**Protein composition of healthy human kidney tissue from tumour nephrectomies (rows 1–321 of 4495)**

This is the whole-tissue proteome of adult human kidney, taken from the tumour-free part of kidneys removed for cancer. The tissue was free of tumour on macroscopic and microscopic examination and had little fibrosis or tubular atrophy. It serves as a reference for which proteins the kidney expresses.

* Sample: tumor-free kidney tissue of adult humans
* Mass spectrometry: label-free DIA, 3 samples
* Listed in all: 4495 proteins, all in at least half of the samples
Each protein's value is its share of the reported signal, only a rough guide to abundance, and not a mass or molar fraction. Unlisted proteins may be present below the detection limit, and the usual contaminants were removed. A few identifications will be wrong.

gene,protein,share (%)
ALB,Albumin,5.7
H4C1,Histone H4,1.1
ASS1,Argininosuccinate synthase,0.98
ALDH6A1,"Methylmalonate-semialdehyde/malonate-semialdehyde dehydrogenase [acylating], mitochondrial",0.98
PEBP1,Phosphatidylethanolamine-binding protein 1,0.97
ALDOB,Fructose-bisphosphate aldolase B,0.95
ATP5F1A,"ATP synthase F(1) complex subunit alpha, mitochondrial",0.68
HP,Haptoglobin,0.64
KRT18,"Keratin, type I cytoskeletal 18",0.6
LDHB,L-lactate dehydrogenase B chain,0.6
CNDP2,Cytosolic non-specific dipeptidase,0.57
ATP5F1B,"ATP synthase F(1) complex subunit beta, mitochondrial",0.54
PRDX1,Peroxiredoxin-1,0.5
TPI1,Triosephosphate isomerase,0.5
ACAA2,"3-ketoacyl-CoA thiolase, mitochondrial",0.5
GATM,"Glycine amidinotransferase, mitochondrial",0.47
IGHG1,Immunoglobulin heavy constant gamma 1,0.47
SERPINA1,Alpha-1-antitrypsin,0.46
HBA1,Hemoglobin subunit alpha,0.45
FGB,Fibrinogen beta chain,0.45
KRT8,"Keratin, type II cytoskeletal 8",0.45
GAPDH,Glyceraldehyde-3-phosphate dehydrogenase,0.44
TF,Serotransferrin,0.42
HSPD1,"60 kDa heat shock protein, mitochondrial",0.42
HSPE1,"10 kDa heat shock protein, mitochondrial",0.41
FBP1,"Fructose-1,6-bisphosphatase 1",0.4
PPIA,Peptidyl-prolyl cis-trans isomerase A,0.39
HPX,Hemopexin,0.39
CTSD,Cathepsin D,0.38
PGK1,Phosphoglycerate kinase 1,0.38
ALDH4A1,"Delta-1-pyrroline-5-carboxylate dehydrogenase, mitochondrial",0.37
HSPG2,Basement membrane-specific heparan sulfate proteoglycan core protein,0.36
ENO1,Alpha-enolase,0.35
ACY1,Aminoacylase-1,0.34
CMBL,Carboxymethylenebutenolidase homolog,0.34
ANXA2,Annexin A2,0.33
TAGLN,Transgelin,0.32
VIM,Vimentin,0.32
ACAT1,"Acetyl-CoA acetyltransferase, mitochondrial",0.31
HADHB,"Trifunctional enzyme subunit beta, mitochondrial",0.31
TXN,Thioredoxin,0.3
PFN1,Profilin-1,0.3
MYH9,Myosin-9,0.3
AGMAT,"Guanidino acid hydrolase, mitochondrial",0.3
PCK2,"Phosphoenolpyruvate carboxykinase [GTP], mitochondrial",0.3
LDHA,L-lactate dehydrogenase A chain,0.29
MSN,Moesin,0.29
PKM,Pyruvate kinase PKM,0.29
YWHAE,14-3-3 protein epsilon,0.28
GPX3,Glutathione peroxidase 3,0.28
SUCLG1,"Succinate--CoA ligase [ADP/GDP-forming] subunit alpha, mitochondrial",0.28
ANPEP,Aminopeptidase N,0.28
ECHS1,"Enoyl-CoA hydratase, mitochondrial",0.28
MDH2,"Malate dehydrogenase, mitochondrial",0.27
PRDX3,"Thioredoxin-dependent peroxide reductase, mitochondrial",0.27
CA2,Carbonic anhydrase 2,0.27
BGN,Biglycan,0.26
BHMT,Betaine--homocysteine S-methyltransferase 1,0.26
COX4I1,"Cytochrome c oxidase subunit 4 isoform 1, mitochondrial",0.26
GSN,Gelsolin,0.26
MT-CO2,Cytochrome c oxidase subunit 2,0.26
APOA1,Apolipoprotein A-I,0.26
COL18A1,Collagen alpha-1(XVIII) chain,0.26
GPD1,"Glycerol-3-phosphate dehydrogenase [NAD(+)], cytoplasmic",0.26
GLYAT,Glycine N-acyltransferase,0.26
C11orf54,Ester hydrolase C11orf54,0.25
AIFM1,"Apoptosis-inducing factor 1, mitochondrial",0.25
BDH2,Dehydrogenase/reductase SDR family member 6,0.25
TINAG,Tubulointerstitial nephritis antigen,0.24
DPEP1,Dipeptidase 1,0.24
FTL,Ferritin light chain,0.24
COTL1,Coactosin-like protein,0.24
COL6A1,Collagen alpha-1(VI) chain,0.24
SERPINA3,Alpha-1-antichymotrypsin,0.24
HIBCH,"3-hydroxyisobutyryl-CoA hydrolase, mitochondrial",0.23
FGA,Fibrinogen alpha chain,0.23
LMNA,Prelamin-A/C,0.23
ALDH2,"Aldehyde dehydrogenase, mitochondrial",0.22
SHMT1,"Serine hydroxymethyltransferase, cytosolic",0.22
CFL1,Cofilin-1,0.22
GSTP1,Glutathione S-transferase P,0.22
PBLD,Phenazine biosynthesis-like domain-containing protein,0.22
PRDX6,Peroxiredoxin-6,0.21
PARK7,Parkinson disease protein 7,0.21
C3,Complement C3,0.21
ALDH7A1,Alpha-aminoadipic semialdehyde dehydrogenase,0.21
ANXA5,Annexin A5,0.21
CRYZ,Quinone oxidoreductase,0.21
EZR,Ezrin,0.21
IDH2,"Isocitrate dehydrogenase [NADP], mitochondrial",0.21
CAT,Catalase,0.21
GPI,Glucose-6-phosphate isomerase,0.21
ACSM2B,"Acyl-coenzyme A synthetase ACSM2B, mitochondrial",0.2
ETFB,Electron transfer flavoprotein subunit beta,0.2
CBR1,Carbonyl reductase [NADPH] 1,0.2
ACO2,"Aconitate hydratase, mitochondrial",0.2
AKR1A1,Aldo-keto reductase family 1 member A1,0.19
PGD,"6-phosphogluconate dehydrogenase, decarboxylating",0.19
TUBA4A,Tubulin alpha-4A chain,0.19
HADHA,"Trifunctional enzyme subunit alpha, mitochondrial",0.19
ACTN4,Alpha-actinin-4,0.18
DLD,"Dihydrolipoyl dehydrogenase, mitochondrial",0.18
SOD2,"Superoxide dismutase [Mn], mitochondrial",0.18
DCXR,L-xylulose reductase,0.18
COL6A3,Collagen alpha-3(VI) chain,0.18
TGFBI,Transforming growth factor-beta-induced protein ig-h3,0.18
CYB5A,Cytochrome b5,0.18
UGT2B7,UDP-glucuronosyltransferase 2B7,0.18
SELENBP1,Methanethiol oxidase,0.18
GSTA2,Glutathione S-transferase A2,0.18
H1-0,Histone H1.0,0.18
FABP1,"Fatty acid-binding protein, liver",0.17
CRYL1,Lambda-crystallin homolog,0.17
COL1A1,Collagen alpha-1(I) chain,0.17
HOGA1,"4-hydroxy-2-oxoglutarate aldolase, mitochondrial",0.17
SLC25A3,Solute carrier family 25 member 3,0.17
ETFA,"Electron transfer flavoprotein subunit alpha, mitochondrial",0.17
RBP5,Retinol-binding protein 5,0.16
ECH1,"Delta(3,5)-Delta(2,4)-dienoyl-CoA isomerase, mitochondrial",0.16
ANXA6,Annexin A6,0.16
HSPB1,Heat shock protein beta-1,0.16
FGG,Fibrinogen gamma chain,0.16
AK4,"Adenylate kinase 4, mitochondrial",0.16
NHERF1,Na(+)/H(+) exchange regulatory cofactor NHE-RF1,0.16
AHCY,Adenosylhomocysteinase,0.16
PRDX2,Peroxiredoxin-2,0.16
TKT,Transketolase,0.16
DECR1,"2,4-dienoyl-CoA reductase [(3E)-enoyl-CoA-producing], mitochondrial",0.15
DDC,Aromatic-L-amino-acid decarboxylase,0.15
SERPINC1,Antithrombin-III,0.15
ALDH1A1,Aldehyde dehydrogenase 1A1,0.15
PPIB,Peptidyl-prolyl cis-trans isomerase B,0.15
MDH1,"Malate dehydrogenase, cytoplasmic",0.15
HNRNPU,Heterogeneous nuclear ribonucleoprotein U,0.15
ATP1A1,Sodium/potassium-transporting ATPase subunit alpha-1,0.15
C9,Complement component C9,0.15
YWHAZ,14-3-3 protein zeta/delta,0.15
PRDX5,"Peroxiredoxin-5, mitochondrial",0.15
CRYAB,Alpha-crystallin B chain,0.15
HSPA9,"Stress-70 protein, mitochondrial",0.14
GOT1,"Aspartate aminotransferase, cytoplasmic",0.14
HSP90AA1,Heat shock protein HSP 90-alpha,0.14
LRP2,Low-density lipoprotein receptor-related protein 2,0.14
FABP3,"Fatty acid-binding protein, heart",0.14
HSP90B1,Endoplasmin,0.14
HSPA5,Endoplasmic reticulum chaperone BiP,0.14
KHK,Ketohexokinase,0.14
ALDH9A1,4-trimethylaminobutyraldehyde dehydrogenase,0.14
VDAC1,Non-selective voltage-gated ion channel VDAC1,0.13
VTN,Vitronectin,0.13
CLIC1,Chloride intracellular channel protein 1,0.13
PEPD,Xaa-Pro dipeptidase,0.13
ADH5,Alcohol dehydrogenase class-3,0.13
EHHADH,Peroxisomal bifunctional enzyme,0.13
HSPA8,Heat shock cognate 71 kDa protein,0.13
ATP5F1C,"ATP synthase F(1) complex subunit gamma, mitochondrial",0.13
MME,Neprilysin,0.13
ABAT,"4-aminobutyrate aminotransferase, mitochondrial",0.13
ACADM,"Medium-chain specific acyl-CoA dehydrogenase, mitochondrial",0.13
ATP6V1A,V-type proton ATPase catalytic subunit A,0.13
PTGR1,Prostaglandin reductase 1,0.13
TUFM,"Elongation factor Tu, mitochondrial",0.12
HADH,"Hydroxyacyl-coenzyme A dehydrogenase, mitochondrial",0.12
LYZ,Lysozyme C,0.12
CLTC,Clathrin heavy chain 1,0.12
NCL,Nucleolin,0.12
ANXA4,Annexin A4,0.12
KRT19,"Keratin, type I cytoskeletal 19",0.12
GRHPR,Glyoxylate reductase/hydroxypyruvate reductase,0.12
VCL,Vinculin,0.12
ACADVL,"Very long-chain specific acyl-CoA dehydrogenase, mitochondrial",0.12
MTARC2,Mitochondrial amidoxime reducing component 2,0.12
TINAGL1,Tubulointerstitial nephritis antigen-like,0.12
PDIA3,Protein disulfide-isomerase A3,0.12
GOT2,"Aspartate aminotransferase, mitochondrial",0.12
VDAC2,Non-selective voltage-gated ion channel VDAC2,0.12
NIPSNAP1,Protein NipSnap homolog 1,0.12
FTCD,Formimidoyltransferase-cyclodeaminase,0.12
TPM4,Tropomyosin alpha-4 chain,0.11
EEF2,Elongation factor 2,0.11
QPRT,Nicotinate-nucleotide pyrophosphorylase [carboxylating],0.11
UGT1A9,UDP-glucuronosyltransferase 1A9,0.11
VAT1,Synaptic vesicle membrane protein VAT-1 homolog,0.11
MYL6,Myosin light polypeptide 6,0.11
FLNA,Filamin-A,0.11
LAMP2,Lysosome-associated membrane glycoprotein 2,0.11
CALR,Calreticulin,0.11
ATP5PO,"ATP synthase peripheral stalk subunit OSCP, mitochondrial",0.11
RPS3A,Small ribosomal subunit protein eS1,0.11
TST,Thiosulfate sulfurtransferase,0.11
COL6A2,Collagen alpha-2(VI) chain,0.11
ATP5PB,"ATP synthase peripheral stalk subunit b, mitochondrial",0.11
UMOD,Uromodulin,0.11
CALB1,Calbindin,0.11
UQCRC2,"Cytochrome b-c1 complex subunit 2, mitochondrial",0.11
COL1A2,Collagen alpha-2(I) chain,0.1
AKR7A3,Aldo-keto reductase family 7 member A3,0.1
NAT8,N-acetyltransferase 8,0.1
SOD1,Superoxide dismutase [Cu-Zn],0.1
TALDO1,Transaldolase,0.1
PODXL,Podocalyxin,0.1
GC,Vitamin D-binding protein,0.1
S100A11,Protein S100-A11,0.1
APOE,Apolipoprotein E,0.1
DLST,"Dihydrolipoyllysine-residue succinyltransferase component of 2-oxoglutarate dehydrogenase complex, mitochondrial",0.1
FN1,Fibronectin,0.1
VCP,Transitional endoplasmic reticulum ATPase,0.1
PCBP1,Poly(rC)-binding protein 1,0.1
LUM,Lumican,0.099
DMGDH,"Dimethylglycine dehydrogenase, mitochondrial",0.098
CS,"Citrate synthase, mitochondrial",0.097
SDHA,"Succinate dehydrogenase [ubiquinone] flavoprotein subunit, mitochondrial",0.097
NPM1,Nucleophosmin,0.096
TKFC,Triokinase/FMN cyclase,0.096
MAOB,Amine oxidase [flavin-containing] B,0.095
SPTBN1,"Spectrin beta chain, non-erythrocytic 1",0.094
PCCB,"Propionyl-CoA carboxylase beta chain, mitochondrial",0.094
ALDOA,Fructose-bisphosphate aldolase A,0.093
HBB,Hemoglobin subunit beta,0.092
BLVRB,Flavin reductase (NADPH),0.092
AK3,"GTP:AMP phosphotransferase AK3, mitochondrial",0.092
NAPSA,Napsin-A,0.092
PC,"Pyruvate carboxylase, mitochondrial",0.092
FTH1,Ferritin heavy chain,0.091
WDR1,WD repeat-containing protein 1,0.091
UQCRC1,"Cytochrome b-c1 complex subunit 1, mitochondrial",0.09
GSTO1,Glutathione S-transferase omega-1,0.09
PRELP,Prolargin,0.09
RAN,GTP-binding nuclear protein Ran,0.088
GLUD1,"Glutamate dehydrogenase 1, mitochondrial",0.088
MVP,Major vault protein,0.088
SUCLG2,"Succinate--CoA ligase [GDP-forming] subunit beta, mitochondrial",0.087
CYB5R3,NADH-cytochrome b5 reductase 3,0.087
EPHX1,Epoxide hydrolase 1,0.087
CALD1,Caldesmon,0.087
PSAT1,Phosphoserine aminotransferase,0.085
PRKCSH,Glucosidase 2 subunit beta,0.085
PCCA,"Propionyl-CoA carboxylase alpha chain, mitochondrial",0.085
PCBD1,Pterin-4-alpha-carbinolamine dehydratase,0.084
YWHAG,14-3-3 protein gamma,0.084
NQO2,Ribosyldihydronicotinamide dehydrogenase [quinone],0.084
ATP1B1,Sodium/potassium-transporting ATPase subunit beta-1,0.084
RPS20,Small ribosomal subunit protein uS10,0.084
HNRNPA2B1,Heterogeneous nuclear ribonucleoproteins A2/B1,0.084
CSRP1,Cysteine and glycine-rich protein 1,0.084
NDUFA9,"NADH dehydrogenase [ubiquinone] 1 alpha subcomplex subunit 9, mitochondrial",0.083
CHDH,"Choline dehydrogenase, mitochondrial",0.083
SPTAN1,"Spectrin alpha chain, non-erythrocytic 1",0.082
ADH1B,All-trans-retinol dehydrogenase [NAD(+)] ADH1B,0.082
BBOX1,Gamma-butyrobetaine dioxygenase,0.082
ACO1,Cytoplasmic aconitate hydratase,0.082
TPM3,Tropomyosin alpha-3 chain,0.082
RBP4,Retinol-binding protein 4,0.082
PCK1,"Phosphoenolpyruvate carboxykinase, cytosolic [GTP]",0.081
ACSF2,"Medium-chain acyl-CoA ligase ACSF2, mitochondrial",0.081
PSME1,Proteasome activator complex subunit 1,0.081
RPS18,Small ribosomal subunit protein uS13,0.08
MACROH2A1,Core histone macro-H2A.1,0.08
LAMA5,Laminin subunit alpha-5,0.08
CTSC,Dipeptidyl peptidase 1,0.08
CANX,Calnexin,0.08
GDI2,Rab GDP dissociation inhibitor beta,0.08
FAH,Fumarylacetoacetase,0.08
FH,"Fumarate hydratase, mitochondrial",0.078
RAB1A,Ras-related protein Rab-1A,0.076
NPC2,NPC intracellular cholesterol transporter 2,0.076
SHMT2,"Serine hydroxymethyltransferase, mitochondrial",0.075
RPS11,Small ribosomal subunit protein uS17,0.075
IGHG4,Immunoglobulin heavy constant gamma 4,0.074
CLIC4,Chloride intracellular channel protein 4,0.074
PRODH2,Hydroxyproline dehydrogenase,0.074
APCS,Serum amyloid P-component,0.073
FLNB,Filamin-B,0.073
AZGP1,Zinc-alpha-2-glycoprotein,0.073
RPS13,Small ribosomal subunit protein uS15,0.073
FMO1,Flavin-containing monooxygenase 1,0.073
AK2,"Adenylate kinase 2, mitochondrial",0.073
DLAT,"Dihydrolipoyllysine-residue acetyltransferase component of pyruvate dehydrogenase complex, mitochondrial",0.072
LRPPRC,"Leucine-rich PPR motif-containing protein, mitochondrial",0.072
RPL10A,Large ribosomal subunit protein uL1,0.072
AKR1B1,Aldo-keto reductase family 1 member B1,0.071
HSDL2,Hydroxysteroid dehydrogenase-like protein 2,0.071
DDAH1,"N(G),N(G)-dimethylarginine dimethylaminohydrolase 1",0.071
GLS,"Glutaminase kidney isoform, mitochondrial",0.071
RPL27,Large ribosomal subunit protein eL27,0.07
RPS9,Small ribosomal subunit protein uS4,0.07
RPL11,Large ribosomal subunit protein uL5,0.07
GM2A,Ganglioside GM2 activator,0.069
RPL27A,Large ribosomal subunit protein uL15,0.069
RPS25,Small ribosomal subunit protein eS25,0.069
PTER,N-acetyltaurine hydrolase,0.069
ATP5PD,"ATP synthase peripheral stalk subunit d, mitochondrial",0.068
NIT2,Omega-amidase NIT2,0.068
KNG1,Kininogen-1,0.068
TLN1,Talin-1,0.067
OGDH,2-oxoglutarate dehydrogenase complex component E1,0.067
P4HB,Protein disulfide-isomerase,0.067
DPP4,Dipeptidyl peptidase 4,0.067
CAP1,Adenylyl cyclase-associated protein 1,0.067
CTSB,Cathepsin B,0.067
NDUFS1,"NADH-ubiquinone oxidoreductase 75 kDa subunit, mitochondrial",0.066
HNRNPK,Heterogeneous nuclear ribonucleoprotein K,0.066
PRKAR2A,cAMP-dependent protein kinase type II-alpha regulatory subunit,0.066
ACTN1,Alpha-actinin-1,0.066
AHNAK,Neuroblast differentiation-associated protein AHNAK,0.066
EEF1B2,Elongation factor 1-beta,0.066
CPQ,Carboxypeptidase Q,0.066
ITGB1,Integrin beta-1,0.065
RPL31,Large ribosomal subunit protein eL31,0.065
SLC4A4,Electrogenic sodium bicarbonate cotransporter 1,0.065
PHB1,Prohibitin 1,0.065
CTSZ,Cathepsin Z,0.065
AKR7A2,Aflatoxin B1 aldehyde reductase member 2,0.064
HNRNPM,Heterogeneous nuclear ribonucleoprotein M,0.064
CTSH,Pro-cathepsin H,0.064
NUCKS1,Nuclear ubiquitous casein and cyclin-dependent kinase substrate 1,0.064
SUOX,"Sulfite oxidase, mitochondrial",0.064
SERPING1,Plasma protease C1 inhibitor,0.064
RPL7A,Large ribosomal subunit protein eL8,0.063
NNT,"NAD(P) transhydrogenase, mitochondrial",0.063
RPL35A,Large ribosomal subunit protein eL33,0.063

Alongside core glycolytic and mitochondrial enzymes, the most abundant proteins include typical proximal tubule metabolic enzymes: aldolase B, fructose-1,6-bisphosphatase, argininosuccinate synthase, glycine amidinotransferase, AGMAT and mitochondrial PEPCK. Albumin, haptoglobin, hemoglobin, fibrinogen, transferrin, hemopexin and immunoglobulin are also prominent. These plasma proteins reflect blood retained in this well-perfused organ and protein in the tubular filtrate.